== PC O-34:6 ==

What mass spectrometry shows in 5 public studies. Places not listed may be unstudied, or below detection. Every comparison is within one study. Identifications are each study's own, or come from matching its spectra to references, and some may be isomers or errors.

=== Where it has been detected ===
* skeletal muscle (Danio rerio) [1 study]
* superior frontal grey matter (Homo sapiens) [1 study]
* superior frontal white matter (Homo sapiens) [1 study]
* superior parietal grey matter (Homo sapiens) [1 study]
* superior parietal white matter (Homo sapiens) [1 study]
* MIA PaCa-2 cells (Homo sapiens) [1 study]
* eye (Mus musculus) [1 study]
* small intestine (Mus musculus) [1 study]
* liver (Mus musculus) [1 study]